CTP synthase (pyrG), Pseudomonas putida

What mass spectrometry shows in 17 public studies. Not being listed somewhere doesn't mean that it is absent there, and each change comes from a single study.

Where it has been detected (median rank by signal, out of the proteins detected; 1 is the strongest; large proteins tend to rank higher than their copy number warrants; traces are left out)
• cultured cells | no. 190 of 2000 (16 studies, middle half 140 to 210)

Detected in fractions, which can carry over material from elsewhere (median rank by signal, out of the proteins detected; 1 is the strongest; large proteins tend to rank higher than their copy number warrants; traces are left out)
• cultured cells, membranes | no. 120 of 2400 (1 study)

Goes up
• membrane-enriched fraction of cultured Pseudomonas putida BIRD-1 ΔaepXVW mutant cells; 2-aminoethylphosphonate as sole phosphorus source vs low phosphate: 1.5× (n=3)

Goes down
• Pseudomonas putida KT2440 cells in early exponential growth; 30 mM NaF vs no NaF in PP_3125 deletion: 1.9× (n=3)
• Pseudomonas putida KT2440 cells in early exponential growth; 0.2 mM NaF vs no NaF in crcB deletion: 1.7× (n=3)